Pseudomonas putida PP_4038, Dihydroorotate dehydrogenase family protein

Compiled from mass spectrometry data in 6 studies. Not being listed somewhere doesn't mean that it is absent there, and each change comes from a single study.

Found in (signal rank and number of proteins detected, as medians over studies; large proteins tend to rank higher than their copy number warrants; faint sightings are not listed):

cultured cells  no. 250 of 1800 (6 studies, 160 to 510)

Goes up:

engineered Pseudomonas putida KT2440 strain 2162 cells; fleQ deletion vs parent strain: 3.1-fold (n=4)
engineered Pseudomonas putida KT2440 strain 2162 cells; gacA deletion vs parent strain: 4.8-fold (n=4)
cells of engineered Pseudomonas putida KT2440 strains; evolved strain LSM1 vs parental strain JE3692, both in high sugar mixture medium: 2.9-fold (n=4)
Pseudomonas putida KT2440 engineered strain 2595; 48 h vs 8 h in tubes: 1.8-fold (n=3)

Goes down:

Pseudomonas putida KT2440 carrying an empty vector; 1 g/L isoprenol vs no isoprenol: 2.5-fold (n=4)
genome-reduced Pseudomonas putida KT2440 SEM1.4 cells grown on acetate minimal medium; gacA E197K and fabB L77P double mutant vs parental strain, both grown in 100 mM acetate: 1.9-fold (n=4)